# Saccharomyces cerevisiae RIM11 (Serine/threonine-protein kinase RIM11/MSD1)

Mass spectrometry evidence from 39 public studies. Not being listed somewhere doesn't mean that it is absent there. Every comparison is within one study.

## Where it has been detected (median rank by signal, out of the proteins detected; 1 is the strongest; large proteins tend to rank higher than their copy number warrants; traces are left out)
meiotic cells — rank 890 of 2600 (1 study)
cultured cells — rank 1800 of 3600 (33 studies, middle half 1400 to 2300)
colonies — rank 1600 of 2500 (1 study)

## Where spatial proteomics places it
cytosol — yeast cells

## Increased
tunicamycin (4 h) vs untreated [wild-type Saccharomyces cerevisiae cells grown in SCD medium]: 2.7× (n=4)
tunicamycin (4 h) vs untreated, in rpn4 deletion cells [wild-type Saccharomyces cerevisiae cells grown in SCD medium]: 1.9× (n=4)
2 h glycerol at 37°C vs glucose, wild type [Saccharomyces cerevisiae BY4741 cells]: 1.6× (n=4)
desiccated and rehydrated soluble fraction vs total lysate [clarified lysate of Saccharomyces cerevisiae BY4742 cells from log-phase culture]: 2.5× (n=3)
ethanol vs glucose as carbon source, wild type [Saccharomyces cerevisiae cells]: 1.9× (n=4)

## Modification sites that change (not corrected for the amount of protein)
S5 and/or S8 phosphorylation (P38615): 8 days of starvation vs exponential growth, both untreated [Saccharomyces cerevisiae cells grown in SD medium]: 2.6× lower (n=3)
Y199 phosphorylation (P38615): 8 days of starvation vs exponential growth, both untreated [Saccharomyces cerevisiae cells grown in SD medium]: 2.6× higher (n=3)
Y199 phosphorylation (P38615): heat shock vs exponential growth, both untreated [Saccharomyces cerevisiae cells grown in SD medium]: 1.9× higher (n=3)